## LDBPK_301130 (Succinate dehydrogenase assembly factor 2, mitochondrial) in Leishmania donovani

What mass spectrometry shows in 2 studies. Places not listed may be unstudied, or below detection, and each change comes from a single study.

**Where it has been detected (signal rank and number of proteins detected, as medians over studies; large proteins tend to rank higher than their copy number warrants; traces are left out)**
- cultured cells [rank 1900 of 5900 (1 study)]
- axenic amastigotes [rank 1600 of 2500 (1 study)]

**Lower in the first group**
- 24 h putrescine starvation vs putrescine-supplemented 0 h [Leishmania donovani ornithine decarboxylase deletion (del-odc) promastigotes]: 1.3-fold (n=3)
- 48 h putrescine starvation vs putrescine-supplemented 0 h [Leishmania donovani ornithine decarboxylase deletion (del-odc) promastigotes]: 1.5-fold (n=3)